## AHL1 AT-hook motif nuclear-localized protein 1 in Arabidopsis thaliana [Q8VYJ2]

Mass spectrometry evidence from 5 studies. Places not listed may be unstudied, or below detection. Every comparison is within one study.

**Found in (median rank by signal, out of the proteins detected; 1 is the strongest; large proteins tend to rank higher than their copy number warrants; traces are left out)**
- root	no. 1700 of 7600 (3 studies, 1100 to 3300)
- seedling	no. 4100 of 6800 (1 study)

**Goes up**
- roots of 11-day-old Arabidopsis thaliana seedlings; 10 mM KNO3 vs 1 mM KNO3, in Col-0 wild type: 1.6× (n=4)
- Arabidopsis thaliana Col-0 plants; nitrogen starvation vs control with nitrogen: 1.9× (n=4)
- Arabidopsis thaliana plants; nitrogen starvation vs control with nitrogen, in atg7 knockout: 1.8× (n=4)
- Arabidopsis thaliana plants; nitrogen starvation vs control with nitrogen, in atg8 nine-gene mutant: 2.3× (n=4)